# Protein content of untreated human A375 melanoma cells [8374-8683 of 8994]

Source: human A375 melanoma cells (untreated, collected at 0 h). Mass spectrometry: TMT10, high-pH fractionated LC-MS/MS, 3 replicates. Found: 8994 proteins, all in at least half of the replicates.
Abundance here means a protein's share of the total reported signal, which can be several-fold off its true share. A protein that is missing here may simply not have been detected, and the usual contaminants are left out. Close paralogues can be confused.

symbol	protein_name	share (ppm)	found_in
JOSD2	Josephin-2	1.3	2/3
NR1D1	Nuclear receptor subfamily 1 group D member 1	1.3	3/3
CIITA	MHC class II transactivator	1.3	3/3
M0R2C6	serine--tRNA ligase	1.3	3/3
CEP63	Centrosomal protein of 63 kDa	1.2	3/3
TIGD2	Tigger transposable element-derived protein 2	1.2	3/3
NRCAM	Neuronal cell adhesion molecule	1.2	3/3
CNKSR1	Connector enhancer of kinase suppressor of ras 1	1.2	3/3
JOSD1	Josephin-1	1.2	3/3
IGFALS	Insulin-like growth factor-binding protein complex acid labile subunit	1.2	3/3
GJB3	Gap junction beta-3 protein	1.2	2/3
GALC	Galactocerebrosidase	1.2	3/3
ZKSCAN4	Zinc finger protein with KRAB and SCAN domains 4	1.2	3/3
RNF11	RING finger protein 11	1.2	3/3
PPM1L	Protein phosphatase 1L	1.2	3/3
CAB39L	Calcium-binding protein 39-like	1.2	3/3
RXRG	Retinoic acid receptor RXR-gamma	1.2	3/3
USP37	Ubiquitin carboxyl-terminal hydrolase 37	1.2	2/3
REEP2	Receptor expression-enhancing protein 2	1.2	2/3
PCOLCE	Procollagen C-endopeptidase enhancer 1	1.2	3/3
ATF6B	Cyclic AMP-dependent transcription factor ATF-6 beta	1.2	3/3
IL13RA1	Interleukin-13 receptor subunit alpha-1	1.2	2/3
RTN4RL2	Reticulon-4 receptor-like 2	1.2	3/3
TRIB1	Tribbles homolog 1	1.2	3/3
IFT46	Intraflagellar transport protein 46 homolog	1.2	3/3
TRIM7	E3 ubiquitin-protein ligase TRIM7	1.2	2/3
ETAA1	Ewing's tumor-associated antigen 1	1.2	3/3
LRP4	Low-density lipoprotein receptor-related protein 4	1.2	3/3
KALRN	Kalirin	1.2	3/3
ZDHHC21	Palmitoyltransferase ZDHHC21	1.2	3/3
RAPGEF2		1.2	2/3
CASP10	Caspase-10	1.2	3/3
GKAP1	G kinase-anchoring protein 1	1.2	3/3
ERN1	Serine/threonine-protein kinase/endoribonuclease IRE1	1.2	2/3
LRFN3	Leucine-rich repeat and fibronectin type-III domain-containing protein 3	1.2	3/3
KATNIP	Katanin-interacting protein	1.2	2/3
FAM219B	Protein FAM219B	1.2	2/3
PCGF5	Polycomb group RING finger protein 5	1.2	3/3
PPP1R14C	Protein phosphatase 1 regulatory subunit 14C	1.2	3/3
NAT8L	N-acetylaspartate synthetase	1.2	2/3
ZDHHC7	Palmitoyltransferase ZDHHC7	1.2	3/3
ABITRAM	Protein Abitram	1.2	3/3
POC1B	POC1 centriolar protein homolog B	1.2	3/3
LHX1/LHX5	LIM/homeobox protein Lhx1	1.2	3/3
EPHB1	Ephrin type-B receptor 1	1.2	2/3
JAG2	Protein jagged-2	1.2	3/3
SPPL2B	Signal peptide peptidase-like 2B	1.2	3/3
TFDP2	Transcription factor Dp-2	1.2	2/3
ZBTB3	Zinc finger and BTB domain-containing protein 3	1.2	2/3
TRIML2	Probable E3 ubiquitin-protein ligase TRIML2	1.2	2/3
LMBR1	Limb region 1 protein homolog	1.2	3/3
ZDHHC18	Palmitoyltransferase ZDHHC18	1.2	3/3
LGALS7	Galectin-7	1.1	3/3
EPOP	Elongin BC and Polycomb repressive complex 2-associated protein	1.1	3/3
ZNF174	Zinc finger protein 174	1.1	2/3
MREG	Melanoregulin	1.1	3/3
ANKRD49	Ankyrin repeat domain-containing protein 49	1.1	3/3
TRPM4	Transient receptor potential cation channel subfamily M member 4	1.1	3/3
CDC42EP1	Cdc42 effector protein 1	1.1	3/3
CFD	Complement factor D	1.1	2/3
CDON	Cell adhesion molecule-related/down-regulated by oncogenes	1.1	2/3
KLHL25	Kelch-like protein 25	1.1	3/3
KCTD6	BTB/POZ domain-containing protein KCTD6	1.1	3/3
TMEM242	Transmembrane protein 242	1.1	2/3
STARD5	StAR-related lipid transfer protein 5	1.1	3/3
ASB1	Ankyrin repeat and SOCS box protein 1	1.1	3/3
NDFIP2	NEDD4 family-interacting protein 2	1.1	3/3
WIPF3	WAS/WASL-interacting protein family member 3	1.1	3/3
SLC25A28	Mitoferrin-2	1.1	2/3
ZNF45	Zinc finger protein 45	1.1	2/3
DMTN	Dematin	1.1	3/3
ORAI1	Calcium release-activated calcium channel protein 1	1.1	3/3
SNTA1	Alpha-1-syntrophin	1.1	3/3
CHCHD7	Coiled-coil-helix-coiled-coil-helix domain-containing protein 7	1.1	3/3
PCDHB2	Protocadherin beta-2	1.1	3/3
FREM2	FRAS1-related extracellular matrix protein 2	1.1	3/3
CLIC3	Chloride intracellular channel protein 3	1.1	3/3
ITPRIPL2	Inositol 1,4,5-trisphosphate receptor-interacting protein-like 2	1.1	2/3
EPHA4	Ephrin type-A receptor 4	1.1	2/3
CEP85L	Centrosomal protein of 85 kDa-like	1.1	3/3
ZNF446	Zinc finger protein 446	1.1	3/3
TAF4B	Transcription initiation factor TFIID subunit 4B	1.1	3/3
GLCCI1	Glucocorticoid-induced transcript 1 protein	1.1	3/3
ZBED6	Zinc finger BED domain-containing protein 6	1.1	3/3
PRMT2	Protein arginine N-methyltransferase 2	1.1	3/3
GALNT11	Polypeptide N-acetylgalactosaminyltransferase 11	1.1	2/3
EIF4EBP2	Eukaryotic translation initiation factor 4E-binding protein 2	1.1	3/3
CMTM7	CKLF-like MARVEL transmembrane domain-containing protein 7	1.1	3/3
ETV1	ETS translocation variant 1	1.1	2/3
ATXN7L1	Ataxin-7-like protein 1	1.1	2/3
PROSER3	Proline and serine-rich protein 3	1.1	3/3
TTMP	TPA-induced transmembrane protein	1.1	3/3
GTF2H5	General transcription factor IIH subunit 5	1.1	3/3
BLTP1	Bridge-like lipid transfer protein family member 1	1.1	3/3
DHRS13	Dehydrogenase/reductase SDR family member 13	1.1	3/3
C2CD4C	C2 calcium-dependent domain-containing protein 4C	1.1	3/3
ZNF354A	Zinc finger protein 354A	1.1	2/3
LTBP4	Latent-transforming growth factor beta-binding protein 4	1.1	3/3
RHOD	Rho-related GTP-binding protein RhoD	1.1	3/3
DEPDC5	GATOR1 complex protein DEPDC5	1.1	3/3
LRP12	Low-density lipoprotein receptor-related protein 12	1.1	3/3
TINF2	TERF1-interacting nuclear factor 2	1.1	3/3
C1orf159	Uncharacterized protein C1orf159	1.1	3/3
SHISA4	Protein shisa-4	1.1	3/3
LMO4	LIM domain transcription factor LMO4	1.1	3/3
TMEM222	Transmembrane protein 222	1.1	3/3
RHOQ	Rho-related GTP-binding protein RhoQ	1.1	3/3
CTSV	Cathepsin L2	1	3/3
BTG3	Protein BTG3	1	3/3
ARMCX5	Armadillo repeat-containing X-linked protein 5	1	3/3
MAGEA6	Melanoma-associated antigen 6	1	3/3
FAAP20	Fanconi anemia core complex-associated protein 20	1	3/3
HPS1	BLOC-3 complex member HPS1	1	3/3
SIGIRR	Single Ig IL-1-related receptor	1	3/3
POLM	DNA-directed DNA/RNA polymerase mu	1	3/3
PDP2	[Pyruvate dehydrogenase [acetyl-transferring]]-phosphatase 2, mitochondrial	1	2/3
CREB3L2	Cyclic AMP-responsive element-binding protein 3-like protein 2	1	2/3
ARSL	Arylsulfatase L	1	2/3
RNF145	RING finger protein 145	1	2/3
VHL	von Hippel-Lindau disease tumor suppressor	1	3/3
BTBD10	BTB/POZ domain-containing protein 10	1	3/3
RAB27B	Ras-related protein Rab-27B	1	2/3
ZNF616	Zinc finger protein 616	1	3/3
CSNK1G2	Casein kinase I isoform gamma-2	1	2/3
ZSWIM7	Zinc finger SWIM domain-containing protein 7	1	2/3
SETD5	Histone-lysine N-methyltransferase SETD5	1	3/3
FASTK	Fas-activated serine/threonine kinase	1	2/3
FGFR1	Fibroblast growth factor receptor 1	1	3/3
LYPD3	Ly6/PLAUR domain-containing protein 3	1	2/3
MBLAC1	Metallo-beta-lactamase domain-containing protein 1	1	3/3
SOX11/SOX4	Transcription factor SOX-11	1	2/3
FAM53B	Protein FAM53B	1	3/3
RADX	RPA-related protein RADX	1	3/3
NFIA	Nuclear factor 1 A-type	1	3/3
USP30	Ubiquitin carboxyl-terminal hydrolase 30	1	3/3
DCLRE1C	Protein artemis	1	3/3
SCARA5	Scavenger receptor class A member 5	1	3/3
PDE4D	3',5'-cyclic-AMP phosphodiesterase 4D	1	3/3
HOXC13/HOXA13	Homeobox protein Hox-C13	1	2/3
FAM110A	Protein FAM110A	1	3/3
ARHGEF17	Rho guanine nucleotide exchange factor 17	1	3/3
DCLK2	Serine/threonine-protein kinase DCLK2	0.99	2/3
PLXNB1	Plexin-B1	0.99	3/3
BARGIN	Bargin	0.99	3/3
MARVELD3	MARVEL domain-containing protein 3	0.99	3/3
BFAR	Bifunctional apoptosis regulator	0.99	3/3
SWI5	DNA repair protein SWI5 homolog	0.99	3/3
KMT5B	Histone-lysine N-methyltransferase KMT5B	0.98	3/3
SYK	Tyrosine-protein kinase SYK	0.98	2/3
LATS2	Serine/threonine-protein kinase LATS2	0.98	3/3
FAM241B	Protein FAM241B	0.98	3/3
HOXB6/HOXA7	Homeobox protein Hox-B6	0.97	3/3
SPRY1	Protein sprouty homolog 1	0.97	2/3
RBPMS2	RNA-binding protein with multiple splicing 2	0.97	2/3
ZNF777	Zinc finger protein 777	0.97	3/3
RETREG1	Reticulophagy regulator 1	0.96	3/3
SPHK2	Sphingosine kinase 2	0.96	3/3
RARG	Retinoic acid receptor gamma	0.96	2/3
ZSCAN25	Zinc finger and SCAN domain-containing protein 25	0.96	2/3
DENND2B	DENN domain-containing protein 2B	0.96	2/3
ABCC10	ATP-binding cassette sub-family C member 10	0.95	3/3
ANKS6	Ankyrin repeat and SAM domain-containing protein 6	0.95	2/3
E2F7	Transcription factor E2F7	0.95	3/3
NCKAP5L	Nck-associated protein 5-like	0.95	2/3
LRRC8B	Volume-regulated anion channel subunit LRRC8B	0.95	2/3
KICS2	KICSTOR subunit 2	0.95	2/3
HOXA3/HOXB3/HOXD3	Homeobox protein Hox-A3	0.94	2/3
PPP2R3B	Serine/threonine-protein phosphatase 2A regulatory subunit B'' subunit beta	0.94	3/3
UNKL	Unk like zinc finger	0.94	3/3
C2CD2	C2 domain-containing protein 2	0.94	3/3
BRF2	Transcription factor IIIB 50 kDa subunit	0.94	2/3
PHACTR2	Phosphatase and actin regulator 2	0.93	3/3
ZCCHC14	Zinc finger CCHC domain-containing protein 14	0.93	3/3
TBC1D25	TBC1 domain family member 25	0.93	3/3
ADAP1	Arf-GAP with dual PH domain-containing protein 1	0.93	2/3
AMDHD1	Probable imidazolonepropionase	0.93	3/3
DUSP22	Dual specificity protein phosphatase 22	0.93	3/3
ASB7	Ankyrin repeat and SOCS box protein 7	0.93	2/3
VCF1	Protein VCF1	0.92	3/3
ZNF746	Zinc finger protein 746	0.92	3/3
HIF1A	Hypoxia-inducible factor 1-alpha	0.92	2/3
FOXO1	Forkhead box protein O1	0.92	3/3
ATG4D	Cysteine protease ATG4D	0.92	3/3
MPV17L2	Mpv17-like protein 2	0.92	2/3
HPCAL4	Hippocalcin-like protein 4	0.92	3/3
ARHGEF3	Rho guanine nucleotide exchange factor 3	0.92	3/3
KIAA0586	Protein TALPID3	0.92	3/3
DTD2	D-aminoacyl-tRNA deacylase 2	0.92	3/3
BCLAF3	BCLAF1 and THRAP3 family member 3	0.92	3/3
B4GALT4	Beta-1,4-galactosyltransferase 4	0.92	2/3
DCLRE1B	5' exonuclease Apollo	0.91	3/3
OGDHL	2-oxoglutarate dehydrogenase-like, mitochondrial	0.91	3/3
SLF2	SMC5-SMC6 complex localization factor protein 2	0.91	3/3
CTDNEP1	CTD nuclear envelope phosphatase 1	0.91	3/3
TPCN1	Two pore channel protein 1	0.91	3/3
RETREG2	Reticulophagy regulator 2	0.91	3/3
KMT2E	Inactive histone-lysine N-methyltransferase 2E	0.91	3/3
ARID5B	AT-rich interactive domain-containing protein 5B	0.9	3/3
FBRSL1	Fibrosin-1-like protein	0.9	2/3
SLX4IP	Protein SLX4IP	0.89	3/3
UPF3A	Regulator of nonsense transcripts 3A	0.89	3/3
RAP1GAP2	Rap1 GTPase-activating protein 2	0.89	3/3
ZSCAN21	Zinc finger and SCAN domain-containing protein 21	0.89	3/3
LRP10	Low-density lipoprotein receptor-related protein 10	0.89	3/3
MFHAS1	Malignant fibrous histiocytoma-amplified sequence 1	0.88	3/3
UBL3	Ubiquitin-like protein 3	0.88	3/3
ACAP3	Arf-GAP with coiled-coil, ANK repeat and PH domain-containing protein 3	0.87	3/3
TMCC1	Transmembrane and coiled-coil domains protein 1	0.87	3/3
ZMAT3	Zinc finger matrin-type protein 3	0.87	3/3
SOD3	Extracellular superoxide dismutase [Cu-Zn]	0.87	3/3
PTN	Pleiotrophin	0.87	3/3
DNAL4	Dynein axonemal light chain 4	0.87	2/3
POTEI	POTE ankyrin domain family member I	0.86	2/3
IPMK	Inositol polyphosphate multikinase	0.86	3/3
EPB41L4B	Band 4.1-like protein 4B	0.86	3/3
DNASE1L1	Deoxyribonuclease-1-like 1	0.86	3/3
GPRASP2	G-protein coupled receptor-associated sorting protein 2	0.86	2/3
UMAD1	UBAP1-MVB12-associated (UMA)-domain containing protein 1	0.86	3/3
KLF4	Krueppel-like factor 4	0.85	3/3
ACVR2A	Activin receptor type-2A	0.85	2/3
KAT6B	Histone acetyltransferase KAT6B	0.85	3/3
DCAF4	DDB1- and CUL4-associated factor 4	0.85	3/3
TMEM39A	Transmembrane protein 39A	0.85	3/3
CFAP410	Cilia- and flagella-associated protein 410	0.84	2/3
LMF1	Lipase maturation factor 1	0.84	3/3
SOS2	Son of sevenless homolog 2	0.83	2/3
SREBF2	Sterol regulatory element-binding protein 2	0.83	2/3
RBAK	RB-associated KRAB zinc finger protein	0.83	3/3
ZRANB1	Ubiquitin thioesterase ZRANB1	0.83	3/3
RNF130	E3 ubiquitin-protein ligase RNF130	0.83	3/3
CLN3	Battenin	0.83	2/3
ATP8B1	Phospholipid-transporting ATPase IC	0.83	2/3
C9orf85	Uncharacterized protein C9orf85	0.82	3/3
FAM168B	Myelin-associated neurite-outgrowth inhibitor	0.82	3/3
YIPF5	Protein YIPF5	0.82	2/3
SERPINE1	Plasminogen activator inhibitor 1	0.82	3/3
CHMP4C	Charged multivesicular body protein 4c	0.82	3/3
AEBP1	Adipocyte enhancer-binding protein 1	0.82	3/3
FBXO31	F-box only protein 31	0.82	3/3
GATA2	Endothelial transcription factor GATA-2	0.82	2/3
MFSD6	Major facilitator superfamily domain-containing protein 6	0.82	3/3
TNFAIP3	Tumor necrosis factor alpha-induced protein 3	0.82	3/3
SAYSD1	SAYSvFN domain-containing protein 1	0.82	2/3
ABCC3	ATP-binding cassette sub-family C member 3	0.81	3/3
NLGN4X/NLGN4Y	Neuroligin-4, X-linked	0.81	3/3
TMEM179B	Transmembrane protein 179B	0.81	3/3
CTSK	Cathepsin K	0.81	3/3
ANGPTL4	Angiopoietin-related protein 4	0.81	3/3
ALG14	UDP-N-acetylglucosamine transferase subunit ALG14	0.81	2/3
MROH6	Maestro heat-like repeat-containing protein family member 6	0.81	3/3
PRSS8	Prostasin	0.81	3/3
TBC1D9	TBC1 domain family member 9	0.8	3/3
USP12	Ubiquitin carboxyl-terminal hydrolase 12	0.8	2/3
SHISA2	Protein shisa-2 homolog	0.8	3/3
C4orf33	UPF0462 protein C4orf33	0.8	3/3
ZNF823	Zinc finger protein 823	0.8	2/3
ZNF276	Zinc finger protein 276	0.8	3/3
TUSC1	Tumor suppressor candidate gene 1 protein	0.8	2/3
ATP2A3	Sarcoplasmic/endoplasmic reticulum calcium ATPase 3	0.8	3/3
FBXL15	F-box/LRR-repeat protein 15	0.79	2/3
APOBEC3D	DNA dC->dU-editing enzyme APOBEC-3D	0.79	2/3
PTPDC1	Protein tyrosine phosphatase domain-containing protein 1	0.79	2/3
PRXL2C	Peroxiredoxin-like 2C	0.78	2/3
MLXIPL	Carbohydrate-responsive element-binding protein	0.78	3/3
NDRG4	Protein NDRG4	0.78	3/3
PGLYRP2	N-acetylmuramoyl-L-alanine amidase	0.78	3/3
TGIF2	Homeobox protein TGIF2	0.78	3/3
LRRC45	Leucine-rich repeat-containing protein 45	0.77	3/3
TOB1	Protein Tob1	0.77	2/3
ASAP3	Arf-GAP with SH3 domain, ANK repeat and PH domain-containing protein 3	0.77	3/3
TSPAN5	Tetraspanin-5	0.77	3/3
TMCC3	Transmembrane and coiled-coil domain protein 3	0.77	3/3
UBE2W	Ubiquitin-conjugating enzyme E2 W	0.77	2/3
EVA1B	Protein eva-1 homolog B	0.76	3/3
ZNF691	Zinc finger protein 691	0.76	2/3
SLC35A5	UDP-sugar transporter protein SLC35A5	0.76	3/3
ID3	DNA-binding protein inhibitor ID-3	0.76	2/3
VSIR	V-type immunoglobulin domain-containing suppressor of T-cell activation	0.76	3/3
STOML1	Stomatin-like protein 1	0.75	2/3
UNC13D	Protein unc-13 homolog D	0.75	3/3
FBXL4	F-box/LRR-repeat protein 4	0.75	3/3
LEPROT	Leptin receptor gene-related protein	0.75	3/3
ANKRD13D	Ankyrin repeat domain-containing protein 13D	0.75	3/3
LRFN1	Leucine-rich repeat and fibronectin type III domain-containing protein 1	0.75	2/3
HOXC4	Homeobox protein Hox-C4	0.75	2/3
PEX10	Peroxisome biogenesis factor 10	0.75	3/3
PPP1R13B	Apoptosis-stimulating of p53 protein 1	0.74	2/3
FAM219A	Protein FAM219A	0.74	3/3
EP400P1	Putative EP400-like protein	0.73	2/3
LPIN3	Phosphatidate phosphatase LPIN3	0.73	3/3
PMAIP1	Phorbol-12-myristate-13-acetate-induced protein 1	0.73	2/3
CLGN	Calmegin	0.73	2/3
KIF21B	Kinesin-like protein KIF21B	0.73	3/3
SLC29A2	Equilibrative nucleoside transporter 2	0.73	2/3
FBRS	Fibrosin	0.73	3/3
CDK18	Cyclin-dependent kinase 18	0.72	3/3
AZGP1	Zinc-alpha-2-glycoprotein	0.72	3/3
DUSP14	Dual specificity protein phosphatase 14	0.72	3/3
RFLNB	Refilin-B	0.72	3/3
MBOAT2	Membrane-bound glycerophospholipid O-acyltransferase 2	0.72	2/3
ERCC6L2	DNA excision repair protein ERCC-6-like 2	0.71	3/3
TMEM231	Transmembrane protein 231	0.71	2/3
ZNF267	Zinc finger protein 267	0.71	2/3
ITGA7	Integrin alpha-7	0.71	3/3
DNAJB5	DnaJ homolog subfamily B member 5	0.71	3/3
MEGF8	Multiple epidermal growth factor-like domains protein 8	0.71	3/3
RBM48	RNA-binding protein 48	0.7	2/3
MRAS	Ras-related protein M-Ras	0.7	2/3
FAM216A	Protein FAM216A	0.7	3/3
ZNF200	Zinc finger protein 200	0.7	2/3